== tse5, Toxin protein Tse5, Pseudomonas aeruginosa ==

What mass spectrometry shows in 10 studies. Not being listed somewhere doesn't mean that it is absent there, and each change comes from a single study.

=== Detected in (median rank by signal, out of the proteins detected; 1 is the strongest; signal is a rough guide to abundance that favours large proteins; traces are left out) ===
cultured cells (Pseudomonas aeruginosa with Pseudomonas phage phiKZ): rank 1200 of 3000 (2 studies, 990 to 1400)
cultured cells (Pseudomonas aeruginosa with Pseudomonas phage WCHPA-P1): rank 1700 of 3400 (1 study)
cultured cells: rank 1700 of 3100 (8 studies, middle half 1100 to 1800)

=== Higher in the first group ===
Pseudomonas aeruginosa clinical isolate LESB58 grown in cation-adjusted Mueller-Hinton broth | carbenicillin (4 h) vs untreated 4 h control | 6× (n=4)
Pseudomonas aeruginosa clinical isolate LESlike1 grown in cation-adjusted Mueller-Hinton broth | carbenicillin (4 h) vs untreated 4 h control | 17× (n=4)

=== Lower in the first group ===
Pseudomonas aeruginosa clinical isolate LESB58 grown in cation-adjusted Mueller-Hinton broth | hydrogen peroxide (2 h) vs untreated 2 h control | 4.8× (n=4)